Chlamydomonas reinhardtii CHLRE_19g750547v5, NADH:ubiquinone reductase (non-electrogenic)

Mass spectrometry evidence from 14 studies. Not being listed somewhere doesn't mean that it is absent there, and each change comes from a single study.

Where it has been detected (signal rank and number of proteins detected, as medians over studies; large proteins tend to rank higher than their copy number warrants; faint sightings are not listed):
• cultured cells	rank 460 of 2600 (12 studies, middle half 360 to 740)

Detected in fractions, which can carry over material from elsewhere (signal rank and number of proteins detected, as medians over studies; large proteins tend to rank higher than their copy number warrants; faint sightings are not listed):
• thylakoids, BN-PAGE gel region	rank 62 of 820 (1 study)
• cultured cells, thylakoids	rank 430 of 2200 (1 study)
• cultured cells, membranes	rank 400 of 1800 (1 study)

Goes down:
• very low CO2 (24 h) vs high CO2, in wild type — Chlamydomonas reinhardtii CC-4349 cells grown photoautotrophically — 2.3x (n=6)
• very low CO2 (24 h) vs high CO2, in CP12 deletion mutant — Chlamydomonas reinhardtii CC-4349 cells grown photoautotrophically — 1.7x (n=6)